ATXN3L (Ubiquitinyl hydrolase 1), Sus scrofa

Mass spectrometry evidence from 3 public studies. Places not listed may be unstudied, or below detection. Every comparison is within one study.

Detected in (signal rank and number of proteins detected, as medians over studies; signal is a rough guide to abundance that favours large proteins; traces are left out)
IPEC-J2 cells (Sus scrofa with Salmonella enterica)  rank 1400 of 2100 (1 study)
lung  rank 2400 of 4600 (1 study)
liver  rank 3100 of 5600 (1 study)